# sip2 Signal peptidase I in Clostridioides difficile

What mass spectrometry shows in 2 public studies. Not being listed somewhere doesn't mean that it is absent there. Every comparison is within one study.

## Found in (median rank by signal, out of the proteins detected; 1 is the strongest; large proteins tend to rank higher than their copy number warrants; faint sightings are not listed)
- cultured cells [rank 1300 of 1900 (1 study)]

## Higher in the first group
- spores vs vegetative cells — spores of Clostridioides difficile 630 vs vegetative cells of Clostridioides difficile 630 grown in culture — 2.1-fold (n=3)

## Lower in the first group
- co-culture with Agathobacter rectalis vs mono-culture — Clostridioides difficile 630 grown anaerobically in mGAM medium — 3-fold (n=4)